# Sus scrofa PSMA6 (Proteasome subunit alpha type)

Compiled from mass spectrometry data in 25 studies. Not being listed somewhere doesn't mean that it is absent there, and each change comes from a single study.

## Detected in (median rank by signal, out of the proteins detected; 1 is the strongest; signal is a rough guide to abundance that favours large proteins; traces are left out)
  fermented sausage (Sus scrofa with Lactococcus lactis)	no. 170 of 1900 (1 study)
  pituitary gland	no. 390 of 6400 (1 study)
  peripheral blood mononuclear cells	no. 320 of 2800 (1 study)
  lung	no. 400 of 4200 (2 studies, 380 to 420)
  pancreatic ductal organoids	no. 590 of 8300 (1 study)
  right atrium	no. 500 of 5200 (1 study)
  left atrium	no. 520 of 5200 (1 study)
  airway leukocytes	no. 380 of 2400 (1 study)
  jejunum (Sus scrofa domesticus with Porcine epidemic diarrhea virus)	no. 290 of 1300 (1 study)
  right ventricle	no. 590 of 5000 (1 study)
  left ventricle	no. 600 of 5000 (1 study)
  lung lower lobe	no. 480 of 3200 (1 study)
  lung upper lobe	no. 460 of 2900 (1 study)
  jejunum	no. 320 of 1300 (1 study)
  sperm	no. 350 of 1300 (1 study)
  cerebral cortex	no. 690 of 4600 (1 study)
  pancreas	no. 870 of 6500 (2 studies, 350 to 1400)
  caudate nucleus	no. 790 of 5100 (1 study)
  skeletal muscle	no. 500 of 1900 (2 studies, 470 to 520)
  longissimus dorsi muscle	no. 830 of 5100 (1 study)
  anterior pituitary cells	no. 1300 of 6400 (1 study)
  liver	no. 680 of 1900 (1 study)
  ileum	no. 940 of 3300 (1 study)
  heart left ventricle	no. 590 of 1300 (1 study)
  granulosa cells	no. 1000 of 3700 (2 studies)
  jejunum	no. 1000 of 3500 (1 study)
  heart	no. 860 of 2400 (1 study)
  proximal colon	no. 1100 of 3500 (1 study)
  distal colon	no. 1100 of 3200 (1 study)
  small intestine submucosa	no. 790 of 1300 (1 study)
  vocal fold	no. 890 of 1600 (1 study)
  cecum	no. 1400 of 3500 (1 study)
  stomach fundus	no. 1300 of 2400 (1 study)
  stomach pylorus	no. 1500 of 3000 (1 study)
  duodenum	no. 1900 of 3500 (1 study)

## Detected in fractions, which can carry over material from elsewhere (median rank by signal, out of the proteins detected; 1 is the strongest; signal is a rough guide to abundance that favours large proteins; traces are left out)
  liver, microsomes	no. 220 of 1600 (1 study)
  liver, microsomes	no. 460 of 1800 (1 study)

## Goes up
  6 months vs 0 months old, small-body Lijiang pigs [longissimus dorsi muscle of small-body Lijiang pigs]: 1.7-fold (n=3)